# rpiA ribose-5-phosphate isomerase, Haloferax volcanii [HVO_0195]

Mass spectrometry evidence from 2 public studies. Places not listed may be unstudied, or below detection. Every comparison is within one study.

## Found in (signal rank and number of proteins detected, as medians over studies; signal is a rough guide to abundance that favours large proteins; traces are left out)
- cultured cells: rank 410 of 2200 (1 study)

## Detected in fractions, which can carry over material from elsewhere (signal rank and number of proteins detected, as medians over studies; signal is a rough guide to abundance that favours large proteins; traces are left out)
- cultured cells, soluble fraction: rank 220 of 2200 (1 study)
- cultured cells, membranes: rank 540 of 2200 (1 study)